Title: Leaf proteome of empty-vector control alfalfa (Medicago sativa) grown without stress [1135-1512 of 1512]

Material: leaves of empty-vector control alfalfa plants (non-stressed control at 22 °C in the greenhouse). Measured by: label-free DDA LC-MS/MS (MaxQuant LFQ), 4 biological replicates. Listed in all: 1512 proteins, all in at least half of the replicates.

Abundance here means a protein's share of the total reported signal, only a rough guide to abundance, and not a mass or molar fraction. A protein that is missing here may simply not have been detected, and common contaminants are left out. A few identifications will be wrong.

Rank,Gene name,Protein id,Protein,Share (ppm),Detected in
1135,MTR_2g105130,A0A072VCW5,Calcium-binding EF-hand protein,38,3/4
1136,11416129,G7KRQ8,UDP-sulfoquinovose synthase,37,4/4
1137,11426038,G7K558,"Stromal processing peptidase, chloroplastic",37,4/4
1138,11422976,G7I384,"phosphoglucomutase (alpha-D-glucose-1,6-bisphosphate-dependent)",37,4/4
1139,11420725,G7JBK8,Cyanobacterial and plant NDH-1 subunit O,37,4/4
1140,25487536,A0A072VAB6,Aldo/keto reductase family oxidoreductase,37,3/4
1141,11408360,G7IH33,Translation elongation factor EF-2 subunit,37,4/4
1142,11410760,G7IQ36,Farnesyl pyrophosphate synthase 2,36,4/4
1143,MTR_5g081900,G7KBX4,Signal peptidase complex subunit 2,36,4/4
1144,11409211,G7JN26,glutaminase,36,3/4
1145,25489759,A0A072VB76,Thioredoxin M-type protein,36,4/4
1146,11441389,G7JIS4,"Putative Zinc finger, ZPR1-type",35,4/4
1147,11418348,G7JCN5,"alpha,alpha-trehalose-phosphate synthase (UDP-forming)",35,2/4
1148,11445289,G7IZY5,Citrate synthase,35,4/4
1149,25487511,A0A072VB05,MORN domain protein,35,2/4
1150,11445637,G7L028,"glucan endo-1,3-beta-D-glucosidase",35,3/4
1151,11438187,G7JGN3,Chlororespiratory reduction protein,35,4/4
1152,25482767,A0A072VHJ4,Caffeic acid O-methyltransferase,35,4/4
1153,25489583,I3T9M3,Ribosomal protein L15,35,3/4
1154,25487886,I3SSC7,Outer envelope pore protein,35,3/4
1155,25487368,B7FHV5,Putative nucleophile aminohydrolase,34,4/4
1156,MTR_4g061130,G7JRI4,Mitogen-activated protein kinase,34,3/4
1157,11417003,G7L8W8,signal peptidase I,34,3/4
1158,11427648,G7ICX7,Calcium-dependent phosphotriesterase superfamily protein,34,3/4
1159,25492213,A0A072UJ51,Putative NADH:ubiquinone reductase (Non-electrogenic),34,3/4
1160,11406827,G7JV35,Magnesium-dependent phosphatase-like protein,34,4/4
1161,25500194,A0A072TLD0,NADP-dependent alkenal double bond reductase,34,3/4
1162,11416430,G7JV43,fructose-bisphosphatase,33,3/4
1163,MTR_8g006755,A0A072TLV5,peptidylprolyl isomerase,33,3/4
1164,MTR_1g115525,A0A072VSV4,Splicing factor 3B subunit-like protein,33,3/4
1165,25500720,A0A072TYR3,Putative Rhodanese-like domain-containing protein,33,2/4
1166,11427981,G7KZW8,Aldose 1-epimerase,33,3/4
1167,25490560,A0A072UVI7,Reticulon-like protein,33,3/4
1168,11415048,G7KPT7,phosphoethanolamine N-methyltransferase,32,3/4
1169,25485381,I3SK49,Plant basic secretory protein (BSP) family protein,32,4/4
1170,11418600,G7IT49,Carboxypeptidase,32,2/4
1171,25487524,B7FMZ0,Stress responsive A/B barrel domain protein,32,3/4
1172,11409952,G7K6U0,ATP-dependent Clp protease proteolytic subunit,32,4/4
1173,11434549,G7J2R7,Calnexin homolog,32,3/4
1174,25490054,A0A072V3N8,T-complex protein 1 subunit delta,32,4/4
1175,11425622,G7I3Z0,Ureidoglycolate hydrolase,32,4/4
1176,11444505,G7JES3,DnaJ-class molecular chaperone,31,3/4
1177,11442573,G7KNI3,Aldehyde dehydrogenase 1,31,4/4
1178,25485747,A0A072VRW6,Uncharacterized protein,31,3/4
1179,11409116,G7I4Y0,Protein decapping-like protein,31,4/4
1180,11441226,G7JSP8,methionine--tRNA ligase,31,4/4
1181,11435528,G7K6H8,Chromosome region maintenance protein 1/exportin,31,4/4
1182,25482265,A0A072VE66,glutamate synthase (NADH),31,3/4
1183,11445022,G7L3A8,Iron-regulated ABC transporter membrane component SufB,30,3/4
1184,25496155,A0A072U846,5-formyltetrahydrofolate cyclo-ligase,30,3/4
1185,MTR_4g086400,G7JLA9,Alcohol dehydrogenase zinc-binding domain protein,30,4/4
1186,11422703,G7J4B5,inositol-3-phosphate synthase,30,3/4
1187,25499122,A0A072U3N8,Chalcone-flavanone isomerase family protein,30,3/4
1188,25493328,A0A072UNM0,60S ribosomal protein L3B,30,3/4
1189,11428729,A2Q5C8,Peroxisomal biogenesis factor 11,30,4/4
1190,11412911,A0A072VC26,AAA-type ATPase family protein,30,4/4
1191,11437256,Q2HRU6,Xyloglucan endotransglucosylase/hydrolase,30,4/4
1192,11423271,G7IS24,threonine synthase,30,3/4
1193,11421652,A0A072V0X1,Starch synthase 2/amyloplastic protein,30,3/4
1194,11413719,G7K8A6,glutathione transferase,29,2/4
1195,11437013,A0A072U634,AT-hook motif nuclear-localized protein,29,4/4
1196,25492775,A0A072UXA2,Putative tripeptidyl-peptidase II,29,3/4
1197,25497236,A0A072UL65,ABC transporter family protein,29,2/4
1198,25497136,A0A072UAN0,Cleavage and polyadenylation specificity factor 160 kDa subunit,29,2/4
1199,11443116,G7KG78,40S ribosomal protein S13,29,4/4
1200,11436153,G7K569,Protein transporter,29,3/4
1201,11443524,G7IXL5,Acyl-peptide hydrolase-like protein,29,2/4
1202,25500207,A0A072TWW5,Alpha/beta fold hydrolase,29,3/4
1203,11446801,A0A072V3E5,Splicing factor 3B subunit 2,29,3/4
1204,25484885,A0A072VN38,Acetyltransferase component of pyruvate dehydrogenase complex,28,3/4
1205,MTR_0275s0010,A0A072TRM6,glucose-6-phosphate dehydrogenase (NADP(+)),28,4/4
1206,11425222,G7JAA5,Developmentally regulated GTP-binding protein,28,3/4
1207,11438450,G7L1J6,polyribonucleotide nucleotidyltransferase,28,3/4
1208,11445197,G7LCN2,Plant/T32A16-60 protein,28,4/4
1209,25483112,I3S210,Probable voltage-gated potassium channel subunit beta,27,2/4
1210,25489734,A0A072V220,ENTH/VHS/GAT family protein,27,3/4
1211,25492966,A0A072UN42,Rubisco large subunit N-methyltransferase,27,3/4
1212,25481767,A0A072TCT6,Universal stress family protein,27,4/4
1213,MTR_2g460740,A0A072VIT3,"Leucine aminopeptidase (Cytosol aminopeptidase), putative",27,3/4
1214,11444240,G7JAB4,ABC transporter F family protein,27,2/4
1215,11433036,G7JCC9,COP9 signalosome complex subunit 5,27,4/4
1216,11416547,G7K9G7,"Thioredoxin-like protein HCF164, chloroplastic",26,3/4
1217,11422511,G7J5Z1,Dolichyl-diphosphooligosaccharide--protein glycosyltransferase subunit 1,26,4/4
1218,25488131,A0A072V611,isoleucine--tRNA ligase,26,4/4
1219,11446423,G7JKF9,"Heat shock protein 70 (HSP70)-interacting protein, putative",26,2/4
1220,11419252,G7JRA5,SOUL heme-binding family protein,26,3/4
1221,25502785,A0A072U233,Alpha-amylase,26,3/4
1222,MTR_8g064170,A0A072U2G7,aldehyde dehydrogenase (NAD(+)),26,3/4
1223,MTR_1g017520,A0A072VPD9,Pre-mRNA-processing 40A-like protein,26,3/4
1224,25484786,A0A072VML9,DegP protease,26,4/4
1225,11434471,G7I6M5,Proton gradient regulation protein,26,4/4
1226,25491374,A0A072UG88,Aspartate aminotransferase,25,3/4
1227,11415756,G7LBF8,Glutathione peroxidase,25,4/4
1228,11412251,G7IKX3,"Histidinol dehydrogenase, chloroplastic",25,3/4
1229,MTR_5g089300,B7FGI3,Pre-mRNA branch site p14-like protein,25,4/4
1230,25488006,A0A072VDJ3,"Ribulose bisphosphate carboxylase/oxygenase activase, chloroplastic",25,3/4
1231,11445004,G7IT31,ABC transporter D family protein,25,2/4
1232,11416966,B7FHV0,Phenylcoumaran benzylic ether reductase-like protein Fi1,25,4/4
1233,11429401,G7K5Z4,Serine hydroxymethyltransferase,25,4/4
1234,11416675,G7I9H2,Calreticulin,25,4/4
1235,MTR_8g032590,A0A072TNA0,RNA recognition motif,25,4/4
1236,11411167,G7LBI9,Import receptor subunit TOM40-like protein,24,4/4
1237,11422879,G7ID86,Long-chain-fatty-acid--CoA ligase,24,4/4
1238,11439919,A0A072UG56,Actin-related protein ARP4,24,2/4
1239,MTR_8g064590,B7FKB1,"Nucleic acid-binding, OB-fold-like protein",24,2/4
1240,25493196,I3SWK6,Epoxide hydrolase,24,2/4
1241,MTR_1g086050,G7IBQ7,Protein translocase subunit SecA,24,4/4
1242,11409067,G7JCM9,Phospholipase A1,24,4/4
1243,25482361,A0A072VFQ6,ATP-dependent zinc metalloprotease FTSH protein,24,3/4
1244,11422203,G7J506,Delta-aminolevulinic acid dehydratase,24,3/4
1245,25500193,A0A072TWV3,"Putative Zinc finger, U1-type, SF3A2 domain-containing protein",24,3/4
1246,25498007,A0A072TXQ6,Phosphoglucan phosphatase LSF1,23,3/4
1247,11413934,A0A072UX55,RNA-binding (RRM/RBD/RNP motif) family protein,23,4/4
1248,25492716,A0A072UM09,Phospholipase A-2-activating protein,23,2/4
1249,25494374,A0A072UTT2,Acetyltransferase (GNAT) domain protein,23,2/4
1250,11434475,A0A0C3UMZ7,"L-galactono-1,4-lactone dehydrogenase",23,3/4
1251,11429265,G7I9Z9,"DNA gyrase subunit A, chloroplastic/mitochondrial",23,4/4
1252,25496771,A0A072UM85,Elongation factor Tu (EF-Tu) GTP-binding family protein,23,4/4
1253,11436932,G7L3J8,RNA helicase,23,2/4
1254,11405158,G7K0G0,Prefoldin,23,4/4
1255,25495714,A0A072U7V2,Glucose-6-phosphate 1-dehydrogenase,23,3/4
1256,11411905,G7JHN2,Ubiquitin carboxyl-terminal hydrolase,22,2/4
1257,11419925,G7JBI2,ATP-dependent zinc metalloprotease FTSH-like protein,22,3/4
1258,11440983,A0A072TUT4,phosphoribosylformylglycinamidine cyclo-ligase,22,2/4
1259,MTR_4g094208,A0A072UZB9,Protein phosphatase 2C-like protein,22,2/4
1260,11440937,A0A072U2N8,Dehydrogenase/reductase SDR family protein,22,2/4
1261,25487490,A0A072VAY5,AP-2 complex subunit alpha,22,2/4
1262,11414398,G7K5M8,Pyruvate dehydrogenase E1 component subunit alpha,21,3/4
1263,11439071,G7JKG6,Short-chain dehydrogenase/reductase,21,4/4
1264,11436298,G7KG86,Uncharacterized protein,21,4/4
1265,25500443,A0A072TLH1,Beta-galactosidase,21,3/4
1266,MTR_4g088885,A0A072UYZ3,Vesicle-fusing ATPase,21,2/4
1267,11424088,G7KI79,Serine/Threonine kinase family protein,21,3/4
1268,11440959,B7FLC5,26S proteasome regulatory subunit N5,21,2/4
1269,11424546,G7J6Z3,Papain family cysteine protease,21,2/4
1270,25493593,I3SI55,Light harvesting-like protein,21,4/4
1271,11427133,G7L1P1,"Putative thioredoxin-like, peroxiredoxin-like FAM213/AAED1 protein",21,3/4
1272,11413936,G7JHA8,RNA-binding (RRM/RBD/RNP motif) family protein,21,3/4
1273,25487434,I3SZT9,Multiprotein bridging factor 1b-like protein,21,4/4
1274,25484908,B7FHA8,Peptidyl-prolyl cis-trans isomerase,21,4/4
1275,25498067,G7L3A6,Iron-sulfur cluster biosynthesis family protein,21,2/4
1276,11424725,G7JVF5,glycerol-1-phosphatase,21,3/4
1277,11420685,G7LEA6,Protein transport protein SEC23,21,3/4
1278,11436147,G7L9J5,Basic blue protein,20,4/4
1279,11406524,G7KEZ6,inorganic diphosphatase,20,2/4
1280,11442815,G7JNF4,Calcium-dependent lipid-binding (CaLB domain) family protein,20,2/4
1281,11443338,G7KWU8,Heat shock cognate 70 kDa protein,20,3/4
1282,11407262,B7FL29,40S ribosomal protein S4,20,3/4
1283,11432736,G7JBC1,Protein transport protein SEC23,20,2/4
1284,11419735,B7FJU0,Ornithine cyclodeaminase/mu-crystallin,20,2/4
1285,11424994,G7JC39,"Methyltransferase PMT26-like protein, putative",20,3/4
1286,11434678,G7JJJ6,Non-specific lipid-transfer protein,20,4/4
1287,MTR_6g086115,A0A072UBU4,Cell wall hydroxyproline-rich glycoprotein,20,3/4
1288,11429655,G7J4L3,NADPH--cytochrome P450 reductase,20,4/4
1289,11416614,G7IJN1,Eukaryotic translation initiation factor SUI1,20,4/4
1290,25500767,B7FJX5,60S ribosomal protein L5-2,19,4/4
1291,11418115,G7J5I9,Proteasome subunit beta,19,3/4
1292,11437135,G7KBK7,Chaperone DnaJ-domain protein,19,4/4
1293,MTR_8g078370,G7LFK4,V-type proton ATPase subunit H,19,3/4
1294,25500059,A0A072TKC2,glycine--tRNA ligase,19,3/4
1295,11439215,G7JQP6,isoleucine--tRNA ligase,19,2/4
1296,11441647,B7FKG0,Putative 50S ribosomal protein L30e,19,3/4
1297,25485366,B7FMC0,Putative thioredoxin-like protein,19,4/4
1298,MTR_2g023910,A0A072V4J6,"Fungal proteinase A, aspartic proteinase superfamily protein",19,2/4
1299,MTR_4g005900,G7JVK3,RNA recognition motif,18,2/4
1300,25492817,A0A072ULA4,Centromere/microtubule-binding protein,18,3/4
1301,11428397,G7JUE5,High chlorophyll fluorescence phenotype 173 protein,18,2/4
1302,MTR_3g027610,G7IWH9,Clustered mitochondria protein homolog,18,2/4
1303,11405952,A0A072UE93,spermidine synthase,18,3/4
1304,11428803,G7J9V8,"Chaperone ClpB, putative",18,3/4
1305,11438964,B7FMK2,Archaeal/vacuolar-type H+-ATPase subunit E,18,4/4
1306,MTR_1g098540,G7IBY1,60S ribosomal protein L3B,18,4/4
1307,11423961,G7LF61,peptidylprolyl isomerase,18,2/4
1308,25502502,A0A072TQ47,protein-serine/threonine phosphatase,18,4/4
1309,25486138,A0A072V5A8,Polyadenylate-binding protein RBP47B,18,3/4
1310,11436684,G7J5X1,Methyltransferase,17,2/4
1311,MTR_7g039690,A0A072TZP3,Cullin 3B,17,2/4
1312,25482256,A0A072VFS9,Putative lupus La protein,17,2/4
1313,11434749,A0A072VMZ6,RNA helicase,17,4/4
1314,25482163,I3SYK2,Gamma carbonic anhydrase-like protein,17,4/4
1315,MTR_4g485640,A0A072UPH7,UDP-glucosyltransferase 73B2,17,4/4
1316,MTR_5g057095,A0A072UEZ0,E1 ubiquitin-activating enzyme,17,4/4
1317,MTR_2g085045,I3SQV1,Acytochrome-C oxidase/electron carrier protein,17,4/4
1318,11436300,G7KG90,"Putative Heat shock chaperonin-binding, tetratricopeptide-like helical domain-containing protein",17,4/4
1319,MTR_7g084850,G7KYC5,acetate--CoA ligase,17,2/4
1320,11407659,G7IF78,ABC-type xenobiotic transporter,17,2/4
1321,25498527,A0A072UAU5,Putative tetratricopeptide-like helical domain-containing protein,17,3/4
1322,11413270,B7FM94,Eukaryotic translation initiation factor 5A,17,4/4
1323,11431985,G7JCB5,Protein arginine N-methyltransferase,17,2/4
1324,11445320,G7J1F5,glycerophosphodiester phosphodiesterase,16,2/4
1325,25483773,A0A072VK31,LETM1-like protein,16,2/4
1326,11440569,G7JIL4,V-type proton ATPase subunit a,16,3/4
1327,11446204,G7JIU1,Glutathione S-transferase-like protein,16,2/4
1328,11440704,G7IJ13,Proteasome subunit alpha type,16,4/4
1329,11429414,G7JXL1,diaminopimelate decarboxylase,16,3/4
1330,MTR_5g073000,G7KEF1,Protein FAR1-RELATED SEQUENCE,16,2/4
1331,11426591,G7L8S9,Mitochondrial proton/calcium exchanger protein,16,3/4
1332,11411563,G7JN29,Putative acyl-lipid Delta(12)-acetylenase,15,3/4
1333,MTR_4g095012,A0A072UP99,LRR receptor-like kinase,15,3/4
1334,11429899,A2Q465,RNA helicase,15,2/4
1335,25492908,A0A072UXU6,ADP/ATP translocase,15,4/4
1336,11438189,G7JHS5,SNU114 homolog,15,2/4
1337,25483885,A0A072VVG3,Fructose-bisphosphate aldolase,15,3/4
1338,11415908,B7FND0,Putative proline--tRNA ligase,15,2/4
1339,25497433,A0A072TXF9,Alpha/beta hydrolase family protein,14,3/4
1340,11441722,G7JT65,Cupin family protein,14,3/4
1341,25484339,A0A072VLU9,Signal recognition particle 9 kDa protein,14,3/4
1342,25484325,A0A072VL76,Poly(RC)-binding-like protein,14,3/4
1343,11424595,G7J1A1,Tryptophan synthase,14,2/4
1344,11414626,G7L8V9,Glutelin type-B-like protein,14,2/4
1345,11409428,G7K3Y7,Carotenoid cleavage dioxygenase 4a-6,14,4/4
1346,25491863,A0A072UIC5,"Calmodulin-binding protein, putative",14,4/4
1347,11413408,G7JF90,"Putative thioredoxin-like, peroxiredoxin-like FAM213/AAED1 protein",14,2/4
1348,25487134,A0A072V9K7,Putative transferase,14,2/4
1349,11419985,G7J3M0,Iron-sulfur cluster scaffold protein NFU4,14,2/4
1350,11412195,G7L7F1,6-phosphogluconate dehydrogenase NAD-binding domain protein,13,3/4
1351,25493570,A0A072UR93,Poly(U)-specific endoribonuclease-B-like protein,13,2/4
1352,11444467,G7KNB7,Pantothenate kinase,13,3/4
1353,MTR_7g092810,A2Q4U5,TBCC domain-containing protein 1,13,4/4
1354,11417879,A0A072VPG8,Vacuolar protein sorting-associated protein 11 homolog,13,2/4
1355,11429530,B7FHE5,40S ribosomal protein S19-1,13,2/4
1356,MTR_2g067660,A0A072VAA5,Succinate-semialdehyde dehydrogenase,13,4/4
1357,11426959,G7LIW2,Iron-regulated ABC transporter ATPase protein,13,4/4
1358,25500064,A0A072TM19,Large ribosomal subunit protein uL4c,12,2/4
1359,11421161,A2Q483,Pinin/SDK/memA protein,12,2/4
1360,MTR_1g104650,G7ID71,Lipoxygenase,12,2/4
1361,25499572,G8A181,Nuclear pore localization protein NPL4,12,2/4
1362,25499582,A0A072U4V9,"Plant/F4C21-7 protein, putative",12,3/4
1363,11445777,G7JS43,Eukaryotic translation initiation factor 3 subunit K,12,2/4
1364,11444979,A2Q3Y9,Large ribosomal subunit protein uL18c,12,2/4
1365,25495144,A0A072U4W9,"DNA-binding protein, putative",12,2/4
1366,11422261,G7IAR3,RNA-binding (RRM/RBD/RNP motif) family protein,12,2/4
1367,11443938,G7JHJ7,Putative purine-rich element binding protein family,12,4/4
1368,11421955,G7JD14,Calmodulin-binding protein,12,3/4
1369,11423544,G7K6I0,ADP-ribosylation factor,12,2/4
1370,11414041,G7KRM5,Pyrroline-5-carboxylate reductase,12,2/4
1371,25488222,A0A072V6Z3,RNA helicase,12,3/4
1372,25488395,A0A072V8Z3,adenylate kinase,12,2/4
1373,11415367,G7J7I4,MCT-like PUA RNA-binding-domain protein,11,2/4
1374,11421510,G7I766,Phosphotransferase,11,3/4
1375,11439453,G7J5F4,Pantothenate kinase 2,11,2/4
1376,MTR_3g106900,G7JAJ0,"Clathrin assembly plant-like protein, putative",11,2/4
1377,11427173,G7L5Z2,"1,4-alpha-glucan-branching enzyme 1, chloroplastic/amyloplastic",11,3/4
1378,25487532,A0A072VLF0,60S acidic ribosomal protein,11,3/4
1379,11418463,G7JC24,"Enoyl-CoA hydratase/delta3,5-delta2,4-dienoyl-CoA isomerase",11,2/4
1380,11436777,G7KC30,NOP56-like pre RNA processing ribonucleoprotein,10,3/4
1381,11435602,G7JXE0,Acyl-coenzyme A oxidase,10,2/4
1382,25489853,A0A072V2I1,Dual specificity phosphatase domain protein,10,3/4
1383,MTR_1g090773,B3SGL8,Binding to TOMV RNA 1L (Long form) protein,10,3/4
1384,11432729,G7J9I2,Aldo/keto reductase family oxidoreductase,10,3/4
1385,11421791,A0A072UEC1,non-specific serine/threonine protein kinase,10,3/4
1386,11439915,G7J5U6,26S proteasome non-ATPase regulatory subunit 3,9.9,4/4
1387,11441860,G7ISH3,"Chromatin remodeling factor, putative",9.9,3/4
1388,11429119,G7KXA7,"Cofactor assembly of complex protein C, putative",9.5,2/4
1389,11407046,G7K2L9,Thioredoxin reductase,9.4,3/4
1390,11445584,G7JD57,Diacylglycerol kinase,9.4,2/4
1391,11444057,A0A072UP91,Calcyclin-binding protein,9.2,2/4
1392,25483116,A0A072VT00,Pectate lyase,9,2/4
1393,11445312,G7LJD5,non-specific serine/threonine protein kinase,9,3/4
1394,11419041,G7LIN4,"Importin beta-3, putative",9,2/4
1395,MTR_2g006040,G7INM4,ATP phosphoribosyltransferase,9,4/4
1396,11440696,G7IAV4,ALG2-interacting protein X,8.9,2/4
1397,VP1,B6DXD7,H(+)-exporting diphosphatase,8.9,3/4
1398,11432900,G7K7R0,non-specific serine/threonine protein kinase,8.9,2/4
1399,rps19,G7JH61,Small ribosomal subunit protein uS19c,8.7,3/4
1400,11408264,G7LD29,Protein transporter Sec61 subunit alpha-like protein,8.7,2/4
1401,11415328,G7J6G0,"Putative major facilitator, sugar transporter, major facilitator superfamily",8.6,2/4
1402,25489712,A0A072V120,UTP-monosaccharide-1-phosphate uridylyltransferase,8.4,4/4
1403,11429935,G7JXA7,alpha-D-xyloside xylohydrolase,8.4,2/4
1404,25487038,A0A072V9B8,Glutathione S-transferase,8.4,4/4
1405,25488836,A0A072UV32,ABC-type transport system protein,8.4,2/4
1406,11411763,G7I348,Copper chaperone,8,3/4
1407,11429945,G7KD12,23 kDa subunit of oxygen evolving system of photosystem II,7.9,2/4
1408,25493204,I3STZ6,"Transmembrane protein, putative",7.8,3/4
1409,11406726,A0A072TUE1,Sugar porter (SP) family MFS transporter,7.7,4/4
1410,25491302,A0A072UHT1,RNA helicase,7.7,2/4
1411,11440755,A0A072W2R6,Plastid lipid-associated protein,7.6,4/4
1412,11408110,G7L8Y9,Cell wall hydroxyproline-rich glycoprotein,7.6,2/4
1413,11436771,G7LE33,40S ribosomal protein S12,7.6,3/4
1414,25493634,A0A072V0M0,PGR5-like protein 1A,7.5,2/4
1415,11425087,G7IXL4,Heat shock 70 kDa protein,7.4,2/4
1416,11433061,G7II48,Heat shock 70 kDa protein,7.2,3/4
1417,25484736,A0A072VYL9,Cytochrome P450 family 709 protein,7.1,2/4
1418,11423972,G7LJ01,Acetyltransferase component of pyruvate dehydrogenase complex,7,4/4
1419,MTR_3g084830,G7JBD0,Phytoene dehydrogenase,7,3/4
1420,11408152,G7L6L7,CAAX prenyl protease,7,2/4
1421,25494196,A0A072US24,DIL domain myosin family protein,6.5,3/4
1422,11441423,G7JL88,Uncharacterized protein,6.4,3/4
1423,11407970,A0A072US42,RNA-dependent RNA polymerase,6.4,2/4
1424,25485524,A0A072W1U6,Serine/threonine protein phosphatase 2A regulatory subunit A,6.3,2/4
1425,25487269,A0A072V9Z9,ERBB-3 BINDING PROTEIN 1,6.2,2/4
1426,MTR_1g086230,G7IBS1,non-specific serine/threonine protein kinase,6.2,3/4
1427,11436233,G7KVA5,ATP-dependent Clp protease proteolytic subunit,6.1,2/4
1428,25486918,A0A072VJB0,Defective in cullin neddylation protein,6.1,2/4
1429,MTR_6g029530,G7KQ23,Galactose-1-phosphate uridylyltransferase,6.1,2/4
1430,MTR_1829s0010,A0A072TC88,H(+)-transporting two-sector ATPase,6.1,4/4
1431,PFP-ALPHA,G7IA37,Pyrophosphate--fructose 6-phosphate 1-phosphotransferase subunit alpha,6.1,3/4
1432,25482483,A0A072VGH7,CCT-theta,5.9,2/4
1433,25480870,A0A072TFV7,50S ribosomal protein L6,5.7,4/4
1434,25483044,A0A072VIA1,7-hydroxymethyl chlorophyll a reductase,5.6,2/4
1435,25498856,A0A072U270,non-specific serine/threonine protein kinase,5.5,2/4
1436,11425763,G7IUC7,Outer membrane OMP85 family protein,5.3,4/4
1437,25499598,A0A072U3Y3,Exocyst complex component,5.2,2/4
1438,11421237,G7LHF7,"Putative chaperonin Cpn60/TCP-1 family, groEL-like apical domain, groEL-like equatorial",5.2,3/4
1439,MTR_1g021500,G7I585,Plant-specific B3-DNA-binding domain protein,5.2,3/4
1440,25489575,B7FH72,NADH-ubiquinone reductase complex 1 MLRQ subunit,5.1,2/4
1441,11410729,G7I7F0,cysteine synthase,5.1,3/4
1442,25484261,I3T8M7,60S ribosomal L21-like protein,5,3/4
1443,11426743,G7K383,Glycosyltransferase,5,2/4
1444,11441561,G7KID3,Putative soyasaponin III rhamnosyltransferase,4.9,4/4
1445,11435659,G7J833,Transmembrane 9 superfamily member,4.9,2/4
1446,MTR_7g085630,A0A072U300,Glutamate dehydrogenase,4.8,2/4
1447,11427003,G7J8U4,Putative nucleotide-binding alpha-beta plait domain-containing protein,4.8,2/4
1448,11440049,G7KXB8,chalcone synthase,4.8,3/4
1449,11442328,G7KEI7,Putative Red chlorophyll catabolite reductase,4.7,2/4
1450,11421057,G7K0K8,Emp24/gp25L/p24 family protein,4.6,3/4
1451,11428353,G7IJ63,"Translation initiation factor IF-2, chloroplastic",4.5,2/4
1452,11418752,G7L195,"PPPDE thiol peptidase family protein, putative",4.5,2/4
1453,11413488,G7K9G9,Putative tetratricopeptide-like helical domain-containing protein,4.4,2/4
1454,25487039,B7FGX5,Glutathione S-transferase,4.3,4/4
1455,11429807,A0A072UFI2,"GDP-D-mannose-3,5-epimerase",4.1,3/4
1456,11418867,A0A072VGZ9,ubiquitinyl hydrolase 1,4.1,2/4
1457,11419417,G7I4Z3,Phosphoenolpyruvate carboxylase,4.1,2/4
1458,11423248,G7J8C0,Aminopeptidase,4,2/4
1459,11434280,A0A072UH04,dihydropyrimidinase,4,2/4
1460,11446268,G7L4A2,Tplate-like protein,4,2/4
1461,11407016,G7ICZ1,Putative transcription factor MYB family,3.9,2/4
1462,11429557,I3SH29,inorganic diphosphatase,3.7,2/4
1463,11414786,G7L4R3,Histone-lysine N-methyltransferase,3.6,2/4
1464,25482115,A0A072VDK2,Outer envelope pore protein 24,3.5,3/4
1465,11408278,G7J8M7,Glutamate decarboxylase,3.4,2/4
1466,11446619,A0A072UNE0,RNA recognition motif,3.2,2/4
1467,11412472,G7IF49,Putative ribosomal protein L22e,3.1,4/4
1468,MTR_2g091205,A0A072VCE6,"Ketol-acid reductoisomerase, chloroplastic",3.1,3/4
1469,MTR_2g102670,G7IMF5,Drug resistance transporter-like ABC domain protein,3.1,2/4
1470,25490122,A0A072VCZ9,Bark storage-like protein,3,3/4
1471,25502758,A0A072TSF9,Putative transcription factor ssDNA-binding-TF family,3,2/4
1472,25488496,I3T146,COP9 signalosome complex subunit 6,2.8,2/4
1473,25490671,A0A072UXI9,Serine/threonine-protein phosphatase 5,2.7,2/4
1474,11421286,G7J3A3,Alpha-mannosidase,2.5,2/4
1475,25491279,A0A072UG28,Calcium-transporting ATPase,2.5,3/4
1476,11431211,G7I4V0,60S ribosomal L14-like protein,2.5,2/4
1477,11407456,B7FLU4,Nucleolar protein 56,2.2,3/4
1478,11427277,G7L099,Brefeldin A-inhibited guanine nucleotide-exchange protein,1.9,2/4
1479,11444562,G7JPR0,Heterogeneous nuclear ribonucleoprotein,1.8,3/4
1480,MTR_3g011510,A0A072UTH6,Putative transcription factor C2H2 family,1.8,2/4
1481,25497272,A0A072U9U2,Sorbitol dehydrogenase-like protein,1.8,2/4
1482,25491869,A0A072UK19,Autophagy 3 (APG3) protein,1.8,3/4
1483,MTR_7g100110,G7L0M8,P-type Ca(2+) transporter,1.8,2/4
1484,11442519,G7J5V1,protein-disulfide reductase,1.6,2/4
1485,25485378,A0A072VRJ7,Uncharacterized protein,1.6,2/4
1486,25490151,A0A072V223,ATP-dependent 6-phosphofructokinase,1.6,2/4
1487,11438073,G7JNV7,1-deoxy-D-xylulose-5-phosphate reductoisomerase,1.4,2/4
1488,11436718,G7KRJ8,DUF2358 family protein,1.3,2/4
1489,11443166,G7L9H1,Phosphoserine aminotransferase,1.1,3/4
1490,11416007,G7KN60,"Putative small GTPase superfamily, P-loop containing nucleoside triphosphate hydrolase",1.1,2/4
1491,25494363,A0A072UUI9,"2-C-methyl-D-erythritol 4-phosphate cytidylyltransferase, chloroplastic",0.99,3/4
1492,25480982,A0A072TEN7,Putative nucleoid-associated protein YbaB/EbfC family,0.98,2/4
1493,25486173,A0A072V507,Lactoylglutathione lyase,0.94,2/4
1494,25491160,A0A072UFI4,TPR domain protein,0.86,3/4
1495,11443374,G7JF09,Plastocyanin-like domain protein,0.86,2/4
1496,25496516,A0A072UAF1,Protein SGT1 homolog,0.8,2/4
1497,11444212,B7FK10,Putative Cell division control protein,0.8,2/4
1498,25500529,A0A072TY33,Rossmann-fold NAD(P)-binding domain protein,0.76,2/4
1499,25479999,I3SJT1,Embryo-specific protein,0.66,2/4
1500,25492834,A0A072UME9,Delta(24)-sterol reductase,0.65,2/4
1501,25492861,A0A072ULN5,Putative signal-recognition-particle GTPase,0.64,2/4
1502,11445727,G7JL79,"Ferredoxin--nitrite reductase, chloroplastic",0.64,2/4
1503,25493872,A0A072UQP6,UDP-glucose 6-dehydrogenase,0.42,2/4
1504,25483152,A0A072VGX0,Fe-S metabolism associated protein SufE,0.41,2/4
1505,11444334,G7IG15,60S ribosomal protein L27,0.38,2/4
1506,11409629,A0A072TV90,GTP-binding elongation factor Tu family protein,0.31,2/4
1507,11442908,A2Q5A8,Aldo/keto reductase,0.31,2/4
1508,25501145,I3SJ62,Polyketide cyclase/dehydrase and lipid transporter,0.27,2/4
1509,25489530,A0A072VA05,31 kDa ribonucleoprotein,0.092,2/4
1510,11418085,B7FH26,Mitochondrial import inner membrane translocase subunit,0.072,2/4
1511,11433787,G7L4U0,Transcription elongation factor spt6,0.035,2/4
1512,25491195,A0A072URR0,Putative shikimate O-hydroxycinnamoyltransferase,0.023,2/4